Phenolsulfonic acid

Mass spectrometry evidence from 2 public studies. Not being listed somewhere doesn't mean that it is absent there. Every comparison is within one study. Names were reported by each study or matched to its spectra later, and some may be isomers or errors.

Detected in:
* cultured cells (Toxoplasma gondii)	1 study

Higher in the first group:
* conventional microbiota vs germ-free — cecal contents of adult male Swiss Webster mice — quantified only in conventional (n=3)
* conventional microbiota vs germ-free — feces of adult male Swiss Webster mice — quantified only in conventional (n=3)